Protein abundance in analogue-sensitive Cdk budding yeast (Saccharomyces cerevisiae) at metaphase I of meiosis (1 to 230 of 461)

The yeast carried cdc28-as1, an analogue-sensitive form of the sole cell-cycle Cdk that can be blocked by the ATP analogue 3-MB-PP1. Cells were synchronised in meiosis in acetate sporulation medium with an estradiol-inducible NDT80 release and collected at metaphase I, 60 minutes after release and before any inhibitor was added. Whole-cell protein was labelled with isobaric tags, and the peptides left after phosphopeptide enrichment were used to measure protein levels.

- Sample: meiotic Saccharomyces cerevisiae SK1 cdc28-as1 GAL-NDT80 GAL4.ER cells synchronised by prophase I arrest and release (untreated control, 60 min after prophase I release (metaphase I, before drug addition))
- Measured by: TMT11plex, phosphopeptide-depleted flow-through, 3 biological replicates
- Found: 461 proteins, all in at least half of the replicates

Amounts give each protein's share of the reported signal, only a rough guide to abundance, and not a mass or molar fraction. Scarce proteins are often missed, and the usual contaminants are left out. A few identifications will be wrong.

TEF1: 8.6%; TDH3: 6.6%; ADH1: 4.6%; ADH2: 3.7%; HSP12: 3.1%; SSA1: 3%; PGK1: 2.9%; ACS1: 2.8%; PCK1: 2.4%; FBA1: 2.2%; POR1: 1.7%; MLS1: 1.6%; CIT1: 1.5%; HSC82: 1.5%; ACO1: 1.4%; ENO1: 1.2%; PRB1: 1.2%.
ALD4: 1.2%; ADH3: 1.2%; ATP1: 1.1%; ACH1: 1.1%; TSA1: 1%; RPL2B/RPL2A: 0.95%; ZEO1: 0.81%; ICL1: 0.8%; HTB1: 0.78%, found in 2 of 3; ATP2: 0.71%; PET9: 0.7%; PBI2: 0.65%; CPR1: 0.64%; RPL13B/RPL13A: 0.64%; TPI1: 0.62%; SSC1: 0.61%; ENO2: 0.59%.
MDH1: 0.58%; ACT1: 0.57%; SOD1: 0.57%; SSB1/SSB2: 0.56%, found in 2 of 3; GPM1: 0.53%; PDC1: 0.53%; HYP2/ANB1: 0.52%; RPL8A: 0.5%, found in 2 of 3; RPL32: 0.47%; RPS19B/RPS19A: 0.47%; RPL3: 0.44%; ADK1: 0.44%; RPL12B/RPL12A: 0.44%; HSP60: 0.43%; IPP1: 0.43%; CDC19: 0.42%; BMH2: 0.38%.
OM45: 0.37%; RPS24B/RPS24A: 0.35%; IDP2: 0.35%; CYC1: 0.35%; IDH1: 0.34%; RPL23B/RPL23A: 0.33%; RPS7B: 0.31%; TRX2: 0.31%; RPS28A/RPS28B: 0.3%; RPS26A: 0.29%; RPL26B/RPL26A: 0.28%; RPS23B/RPS23A: 0.28%; RPS6B/RPS6A: 0.27%; PIL1: 0.27%; AAC1: 0.27%; HTB2: 0.26%, found in 2 of 3; PDH1: 0.26%.
RPL34A/RPL34B: 0.26%; PDI1: 0.25%; RPS20: 0.25%; RPS18B/RPS18A: 0.25%; SHM2: 0.25%; LSP1: 0.24%; RPL4A/RPL4B: 0.23%, found in 2 of 3; RPS31: 0.22%; RPL11B/RPL11A: 0.22%; FPR1: 0.22%; RPS21A/RPS21B: 0.21%, found in 2 of 3; COX12: 0.21%; MDH2: 0.21%; RPL19B/RPL19A: 0.21%; EFT1: 0.21%; RPS1A: 0.21%, found in 2 of 3; SDH1: 0.21%.
RPL21B/RPL21A: 0.2%; ADY2: 0.19%; RPP0: 0.19%; ATP7: 0.19%; RPS14A/RPS14B: 0.19%; RPL35B/RPL35A: 0.18%; RPS16B/RPS16A: 0.18%; INH1: 0.18%; RPS27B/RPS27A: 0.18%; RPL7A: 0.18%; RPS4B/RPS4A: 0.17%; ATP5: 0.17%; RPS2: 0.17%; EFB1: 0.17%; IDH2: 0.17%; MCR1: 0.16%; RPS1B: 0.16%, found in 2 of 3.
KGD2: 0.16%; RPL27B/RPL27A: 0.16%; RPS17B/RPS17A: 0.16%; RPL1B/RPL1A: 0.15%; RPS11B/RPS11A: 0.15%; LSC2: 0.15%; RPL17B/RPL17A: 0.15%; ILV5: 0.15%; RPS3: 0.15%; FUM1: 0.15%; SOD2: 0.14%; RPL8B: 0.14%; PRX1: 0.14%; RPL5: 0.14%; RPL31A: 0.14%; QCR7: 0.14%; RPL10: 0.13%.
CPA2: 0.13%, found in 2 of 3; ACB1: 0.13%; MBF1: 0.13%; PAB1: 0.13%; TIM11: 0.13%; RDL1: 0.13%; CAR1: 0.13%; CIT3: 0.13%; COR1: 0.13%; HSP10: 0.13%; STI1: 0.13%; STM1: 0.12%; RPL24A: 0.12%; TMA19: 0.12%; RPS10A: 0.12%; RPL36B/RPL36A: 0.12%, found in 2 of 3; RPL16B: 0.12%, found in 2 of 3.
BMH1: 0.12%; BAT2: 0.12%; LPD1: 0.12%; ERG10: 0.12%; LSC1: 0.12%; NHP6B: 0.11%; RPS5: 0.11%; HTA2/HTA1: 0.11%; RPL18B/RPL18A: 0.11%; QCR2: 0.11%; EGD1: 0.11%; RPL9A: 0.1%; PGI1: 0.1%; FBP1: 0.1%; GIS2: 0.098%; RPS0A: 0.096%; YNK1: 0.095%.
ASC1: 0.094%; SUC2: 0.094%; RPL25: 0.093%; RPL38: 0.089%; ERG13: 0.089%; CRC1: 0.088%; RIM4: 0.088%; BGL2: 0.087%; SSE1: 0.084%; RPS15: 0.084%; HXK1: 0.084%; YRA1: 0.082%; RPS9B/RPS9A: 0.081%; RPS13: 0.08%; ATP16: 0.077%; RPL37B: 0.076%, found in 2 of 3; ATP3: 0.075%.
BFR1: 0.074%; COX4: 0.074%; ABF2: 0.073%; RPS25A/RPS25B: 0.073%; RPL6A: 0.072%; APE3: 0.071%; GRX2: 0.071%; VMA1: 0.071%; RPL15A: 0.07%, found in 2 of 3; CPR3: 0.07%; PEP4: 0.069%; RPL37A: 0.068%, found in 2 of 3; SBP1: 0.067%; SFC1: 0.067%; LEU1: 0.067%; GPD1: 0.066%; KGD1: 0.064%.
RPS8B/RPS8A: 0.064%; SIP18: 0.062%; RPL14B/RPL14A: 0.062%; TIF1: 0.062%; COX6: 0.061%; FOX2: 0.059%; HSP42: 0.059%; PMA1/PMA2: 0.058%; TRX1: 0.057%; CAR2: 0.055%; FAA1: 0.055%; RPL28: 0.055%; SDH2: 0.055%; YNL195C: 0.053%; SPG4: 0.053%; GAS1: 0.053%; YGP1: 0.052%.
RPL20B/RPL20A: 0.052%; PGM2: 0.052%; OYE2: 0.052%; LAT1: 0.051%; STF1: 0.051%; NPL3: 0.051%; CIT2: 0.05%; NCE102: 0.048%; KAR2: 0.048%; COX13: 0.048%, found in 2 of 3; RPS29B: 0.047%, found in 2 of 3; NTF2: 0.046%; TKL1: 0.046%; HHF1: 0.044%; GLK1: 0.043%; ARO4: 0.043%; OM14: 0.043%, found in 2 of 3.
RPL6B: 0.043%; ETR1: 0.043%; HSP82: 0.043%, found in 2 of 3; RPS12: 0.043%; MRP8: 0.042%; CYT1: 0.04%; RPS7A: 0.04%, found in 2 of 3; YGR130C: 0.04%; PST2: 0.039%, found in 2 of 3.

Values are each protein's share of the total measured intensity, not absolute amounts. Translation elongation factor TEF1 and glycolytic enzymes lead the list. Acetate-using enzymes such as ACS1, PCK1, MLS1 and ICL1 rank close behind, as expected for cells respiring acetate during sporulation. The small stress protein HSP12 is also prominent, which is typical of yeast in nutrient-poor sporulation conditions.